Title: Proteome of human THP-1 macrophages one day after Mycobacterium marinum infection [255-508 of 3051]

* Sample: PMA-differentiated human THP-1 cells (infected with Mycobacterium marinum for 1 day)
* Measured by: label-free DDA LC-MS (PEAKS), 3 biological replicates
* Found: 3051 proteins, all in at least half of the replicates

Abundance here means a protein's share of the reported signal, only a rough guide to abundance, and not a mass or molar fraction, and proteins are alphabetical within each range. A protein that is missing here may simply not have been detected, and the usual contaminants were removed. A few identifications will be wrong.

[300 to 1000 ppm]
gene	accession	protein name
AARS1	P49588	Alanine--tRNA ligase, cytoplasmic
ACADM	P11310	Medium-chain specific acyl-CoA dehydrogenase, mitochondrial
ACADVL	P49748	Very long-chain specific acyl-CoA dehydrogenase, mitochondrial
ACAT1	P24752	Acetyl-CoA acetyltransferase, mitochondrial
ACO2	Q99798	Aconitate hydratase, mitochondrial
AHCY	P23526	Adenosylhomocysteinase
AHSA1	O95433	Activator of 90 kDa heat shock protein ATPase homolog 1
ALCAM	Q13740	CD166 antigen
ALDOC	P09972	Fructose-bisphosphate aldolase C
ALYREF	Q86V81	THO complex subunit 4
ANP32A	P39687	Acidic leucine-rich nuclear phosphoprotein 32 family member A
ANP32B	Q92688	Acidic leucine-rich nuclear phosphoprotein 32 family member B
ANP32E	Q9BTT0	Acidic leucine-rich nuclear phosphoprotein 32 family member E
ARCN1	P48444	Coatomer subunit delta
ARF3	P61204	ADP-ribosylation factor 3
ARHGEF2	Q92974	Rho guanine nucleotide exchange factor 2
ARL8B	Q9NVJ2	ADP-ribosylation factor-like protein 8B
ARPC4	P59998	Actin-related protein 2/3 complex subunit 4
ASS1	P00966	Argininosuccinate synthase
ATIC	P31939	Bifunctional purine biosynthesis protein ATIC
ATP1A1	P05023	Sodium/potassium-transporting ATPase subunit alpha-1
ATP2A2	P16615	Sarcoplasmic/endoplasmic reticulum calcium ATPase 2
ATP5PD	O75947	ATP synthase peripheral stalk subunit d, mitochondrial
ATP5PO	P48047	ATP synthase peripheral stalk subunit OSCP, mitochondrial
ATP6V1A	P38606	V-type proton ATPase catalytic subunit A
ATP6V1B2	P21281	V-type proton ATPase subunit B, brain isoform
BCAP31	P51572	B-cell receptor-associated protein 31
BSG	P35613	Basigin
CAMK1	Q14012	Calcium/calmodulin-dependent protein kinase type 1
CAPNS1	P04632	Calpain small subunit 1
CASP1	P29466	Caspase-1
CAT	P04040	Catalase
CDC37	Q16543	Hsp90 co-chaperone Cdc37
CDV3	Q9UKY7	Protein CDV3 homolog
CHI3L1	P36222	Chitinase-3-like protein 1
CLIC4	Q9Y696	Chloride intracellular channel protein 4
CMPK1	P30085	UMP-CMP kinase
CNDP2	Q96KP4	Cytosolic non-specific dipeptidase
CNN2	Q99439	Calponin-2
COPA	P53621	Coatomer subunit alpha
COPB1	P53618	Coatomer subunit beta
COPB2	P35606	Coatomer subunit beta'
COPG1	Q9Y678	Coatomer subunit gamma-1
CORO1C	Q9ULV4	Coronin-1C
COTL1	Q14019	Coactosin-like protein
COX4I1	P13073	Cytochrome c oxidase subunit 4 isoform 1, mitochondrial
COX5A	P20674	Cytochrome c oxidase subunit 5A, mitochondrial
COX5B	P10606	Cytochrome c oxidase subunit 5B, mitochondrial
CS	O75390	Citrate synthase, mitochondrial
CTPS1	P17812	CTP synthase 1
CTSB	P07858	Cathepsin B
CTSD	P07339	Cathepsin D
CTSS	P25774	Cathepsin S
CYB5R3	P00387	NADH-cytochrome b5 reductase 3
CYC1	P08574	Cytochrome c1, heme protein, mitochondrial
CYRIB	Q9NUQ9	CYFIP-related Rac1 interactor B
DARS1	P14868	Aspartate--tRNA ligase, cytoplasmic
DBNL	Q9UJU6	Drebrin-like protein
DDOST	P39656	Dolichyl-diphosphooligosaccharide--protein glycosyltransferase 48 kDa subunit
DDX17	Q92841	Probable ATP-dependent RNA helicase DDX17
DIAPH1	O60610	Protein diaphanous homolog 1
DLD	P09622	Dihydrolipoyl dehydrogenase, mitochondrial
DNAJA1	P31689	DnaJ homolog subfamily A member 1
ECHS1	P30084	Enoyl-CoA hydratase, mitochondrial
EFHD2	Q96C19	EF-hand domain-containing protein D2
EHD4	Q9H223	EH domain-containing protein 4
EIF2AK2	P19525	Interferon-induced, double-stranded RNA-activated protein kinase
EIF2S1	P05198	Eukaryotic translation initiation factor 2 subunit 1
EIF2S3	P41091	Eukaryotic translation initiation factor 2 subunit 3
EIF3A	Q14152	Eukaryotic translation initiation factor 3 subunit A
EIF3C	Q99613	Eukaryotic translation initiation factor 3 subunit C
EIF4G1	Q04637	Eukaryotic translation initiation factor 4 gamma 1
ERP44	Q9BS26	Endoplasmic reticulum resident protein 44
ESYT1	Q9BSJ8	Extended synaptotagmin-1
EZR	P15311	Ezrin
FDPS	P14324	Farnesyl pyrophosphate synthase
FH	P07954	Fumarate hydratase, mitochondrial
G3BP1	Q13283	Ras GTPase-activating protein-binding protein 1
G6PD	P11413	Glucose-6-phosphate 1-dehydrogenase
GARS1	P41250	Glycine--tRNA ligase
GBP1	P32455	Guanylate-binding protein 1
GBP4	Q96PP9	Guanylate-binding protein 4
GCN1	Q92616	Stalled ribosome sensor GCN1
GLUD1	P00367	Glutamate dehydrogenase 1, mitochondrial
GPX1	P07203	Glutathione peroxidase 1
H2BC12L	P57053	Histone H2B type F-S
HCLS1	P14317	Hematopoietic lineage cell-specific protein
HINT1	P49773	Adenosine 5'-monophosphoramidase HINT1
HLA-A	P04439	HLA class I histocompatibility antigen, A alpha chain
HLA-B	P01889	HLA class I histocompatibility antigen, B alpha chain
HM13	Q8TCT9	Signal peptide peptidase
HMGB2	P26583	High mobility group protein B2
HNRNPF	P52597	Heterogeneous nuclear ribonucleoprotein F
HNRNPH1	P31943	Heterogeneous nuclear ribonucleoprotein H
HNRNPUL1	Q9BUJ2	Heterogeneous nuclear ribonucleoprotein U-like protein 1
HPCAL1	P37235	Hippocalcin-like protein 1
HSD17B4	P51659	Peroxisomal multifunctional enzyme type 2
HSPA1A	P0DMV8	Heat shock 70 kDa protein 1A
HSPH1	Q92598	Heat shock protein 105 kDa
IARS1	P41252	Isoleucine--tRNA ligase, cytoplasmic
ICAM1	P05362	Intercellular adhesion molecule 1
IDH1	O75874	Isocitrate dehydrogenase [NADP] cytoplasmic
IFI16	Q16666	Gamma-interferon-inducible protein 16
ILF2	Q12905	Interleukin enhancer-binding factor 2
IMMT	Q16891	MICOS complex subunit MIC60
IMPDH2	P12268	Inosine-5'-monophosphate dehydrogenase 2
INPP5D	Q92835	Phosphatidylinositol 3,4,5-trisphosphate 5-phosphatase 1
KARS1	Q15046	Lysine--tRNA ligase
KHDRBS1	Q07666	KH domain-containing, RNA-binding, signal transduction-associated protein 1
KIF5B	P33176	Kinesin-1 heavy chain
LASP1	Q14847	LIM and SH3 domain protein 1
LMAN2	Q12907	Vesicular integral-membrane protein VIP36
LRPPRC	P42704	Leucine-rich PPR motif-containing protein, mitochondrial
LRRC59	Q96AG4	Leucine-rich repeat-containing protein 59
LRRFIP1	Q32MZ4	Leucine-rich repeat flightless-interacting protein 1
MAN2B1	O00754	Lysosomal alpha-mannosidase
MANF	P55145	Mesencephalic astrocyte-derived neurotrophic factor
MAPRE1	Q15691	Microtubule-associated protein RP/EB family member 1
MARCKS	P29966	Myristoylated alanine-rich C-kinase substrate
MAT2A	P31153	S-adenosylmethionine synthase isoform type-2
MATR3	P43243	Matrin-3
MTDH	Q86UE4	Protein LYRIC
MTHFD1	P11586	C-1-tetrahydrofolate synthase, cytoplasmic
MTPN	P58546	Myotrophin
MVP	Q14764	Major vault protein
MYL12A	P19105	Myosin regulatory light chain 12A
MYO1E	Q12965	Unconventional myosin-Ie
NAP1L1	P55209	Nucleosome assembly protein 1-like 1
NAPA	P54920	Alpha-soluble NSF attachment protein
NARS1	O43776	Asparagine--tRNA ligase, cytoplasmic
NASP	P49321	Nuclear autoantigenic sperm protein
NIBAN2	Q96TA1	Protein Niban 2
NME1	P15531	Nucleoside diphosphate kinase A
NME2	P22392	Nucleoside diphosphate kinase B
NNT	Q13423	NAD(P) transhydrogenase, mitochondrial
NONO	Q15233	Non-POU domain-containing octamer-binding protein
NSF	P46459	Vesicle-fusing ATPase
NUTF2	P61970	Nuclear transport factor 2
OAS2	P29728	2'-5'-oligoadenylate synthase 2
OLA1	Q9NTK5	Obg-like ATPase 1
OTUB1	Q96FW1	Ubiquitin thioesterase OTUB1
PA2G4	Q9UQ80	Proliferation-associated protein 2G4
PABPC4	Q13310	Polyadenylate-binding protein 4
PACSIN2	Q9UNF0	Protein kinase C and casein kinase substrate in neurons protein 2
PAK2	Q13177	Serine/threonine-protein kinase PAK 2
PCBP2	Q15366	Poly(rC)-binding protein 2
PDCD6IP	Q8WUM4	Programmed cell death 6-interacting protein
PEBP1	P30086	Phosphatidylethanolamine-binding protein 1
PECAM1	P16284	Platelet endothelial cell adhesion molecule
PFKL	P17858	ATP-dependent 6-phosphofructokinase, liver type
PFKP	Q01813	ATP-dependent 6-phosphofructokinase, platelet type
PGM2	Q96G03	Phosphopentomutase
PHB1	P35232	Prohibitin 1
PLEK	P08567	Pleckstrin
PML	P29590	Protein PML
PNPT1	Q8TCS8	Polyribonucleotide nucleotidyltransferase 1, mitochondrial
PPA1	Q15181	Inorganic pyrophosphatase
PRDX2	P32119	Peroxiredoxin-2
PSMA1	P25786	Proteasome subunit alpha type-1
PSMA7	O14818	Proteasome subunit alpha type-7
PSMB1	P20618	Proteasome subunit beta type-1
PSMC1	P62191	26S proteasome regulatory subunit 4
PSMC2	P35998	26S proteasome regulatory subunit 7
PSMC3	P17980	26S proteasome regulatory subunit 6A
PSMC6	P62333	26S proteasome regulatory subunit 10B
PSMD1	Q99460	26S proteasome non-ATPase regulatory subunit 1
PSMD11	O00231	26S proteasome non-ATPase regulatory subunit 11
PSMD13	Q9UNM6	26S proteasome non-ATPase regulatory subunit 13
PSMD2	Q13200	26S proteasome non-ATPase regulatory subunit 2
PTGS1	P23219	Prostaglandin G/H synthase 1
PTMA	P06454	Prothymosin alpha
PTPRC	P08575	Receptor-type tyrosine-protein phosphatase C
PYCARD	Q9ULZ3	Apoptosis-associated speck-like protein containing a CARD
RAB14	P61106	Ras-related protein Rab-14
RAB7A	P51149	Ras-related protein Rab-7a
RANBP1	P43487	Ran-specific GTPase-activating protein
RARS1	P54136	Arginine--tRNA ligase, cytoplasmic
RBBP4	Q09028	Histone-binding protein RBBP4
RBM3	P98179	RNA-binding protein 3
RIGI	O95786	Antiviral innate immune response receptor RIG-I
RNF213	Q63HN8	E3 ubiquitin-protein ligase RNF213
RNPEP	Q9H4A4	Aminopeptidase B
RPL10	P27635	Large ribosomal subunit protein uL16
RPL11	P62913	Large ribosomal subunit protein uL5
RPL13A	P40429	Large ribosomal subunit protein uL13
RPL14	P50914	Large ribosomal subunit protein eL14
RPL15	P61313	Large ribosomal subunit protein eL15
RPL18A	Q02543	Large ribosomal subunit protein eL20
RPL23	P62829	Large ribosomal subunit protein uL14
RPL24	P83731	Large ribosomal subunit protein eL24
RPL27	P61353	Large ribosomal subunit protein eL27
RPL27A	P46776	Large ribosomal subunit protein uL15
RPL29	P47914	Large ribosomal subunit protein eL29
RPL31	P62899	Large ribosomal subunit protein eL31
RPL35	P42766	Large ribosomal subunit protein uL29
RPL36	Q9Y3U8	Large ribosomal subunit protein eL36
RPL38	P63173	Large ribosomal subunit protein eL38
RPL9	P32969	Large ribosomal subunit protein uL6
RPLP1	P05386	Large ribosomal subunit protein P1
RPS10	P46783	Small ribosomal subunit protein eS10
RPS14	P62263	Small ribosomal subunit protein uS11
RPS15	P62841	Small ribosomal subunit protein uS19
RPS15A	P62244	Small ribosomal subunit protein uS8
RPS16	P62249	Small ribosomal subunit protein uS9
RPS21	P63220	Small ribosomal subunit protein eS21
RPS28	P62857	Small ribosomal subunit protein eS28
RPS4X	P62701	Small ribosomal subunit protein eS4, X isoform
RPS6	P62753	Small ribosomal subunit protein eS6
RRBP1	Q9P2E9	Ribosome-binding protein 1
RSAD2	Q8WXG1	S-adenosylmethionine-dependent nucleotide dehydratase RSAD2
S100A10	P60903	Protein S100-A10
S100A6	P06703	Protein S100-A6
SCP2	P22307	Sterol carrier protein 2
SEC22B	O75396	Vesicle-trafficking protein SEC22b
SERPINB1	P30740	Leukocyte elastase inhibitor
SET	Q01105	Protein SET
SF3B1	O75533	Splicing factor 3B subunit 1
SF3B2	Q13435	Splicing factor 3B subunit 2
SH3BGRL	O75368	Adapter SH3BGRL
SHMT2	P34897	Serine hydroxymethyltransferase, mitochondrial
SLC25A3	Q00325	Solute carrier family 25 member 3
SLC3A2	P08195	Amino acid transporter heavy chain SLC3A2
SNX3	O60493	Sorting nexin-3
SOD2	P04179	Superoxide dismutase [Mn], mitochondrial
SRSF1	Q07955	Serine/arginine-rich splicing factor 1
SRSF3	P84103	Serine/arginine-rich splicing factor 3
ST13	P50502	Hsc70-interacting protein
STK10	O94804	Serine/threonine-protein kinase 10
STMN1	P16949	Stathmin
TAP1	Q03518	Antigen peptide transporter 1
TAP2	Q03519	Antigen peptide transporter 2
TBCA	O75347	Tubulin-specific chaperone A
THRAP3	Q9Y2W1	Thyroid hormone receptor-associated protein 3
TMSB4X	P62328	Thymosin beta-4
TNS3	Q68CZ2	Tensin-3
TOP1	P11387	DNA topoisomerase 1
TPP1	O14773	Tripeptidyl-peptidase 1
TPP2	P29144	Tripeptidyl-peptidase 2
TRIM25	Q14258	E3 ubiquitin/ISG15 ligase TRIM25
TRIM28	Q13263	Transcription intermediary factor 1-beta
TUBB6	Q9BUF5	Tubulin beta-6 chain
TXNDC12	O95881	Thioredoxin domain-containing protein 12
TXNDC5	Q8NBS9	Thioredoxin domain-containing protein 5
TXNL1	O43396	Thioredoxin-like protein 1
TYMP	P19971	Thymidine phosphorylase
UBAP2L	Q14157	Ubiquitin-associated protein 2-like
UBE2N	P61088	Ubiquitin-conjugating enzyme E2 N
UQCRC1	P31930	Cytochrome b-c1 complex subunit 1, mitochondrial
UQCRC2	P22695	Cytochrome b-c1 complex subunit 2, mitochondrial
USO1	O60763	General vesicular transport factor p115
VAPA	Q9P0L0	Vesicle-associated membrane protein-associated protein A
VDAC2	P45880	Non-selective voltage-gated ion channel VDAC2
XPO1	O14980	Exportin-1
YWHAG	P61981	14-3-3 protein gamma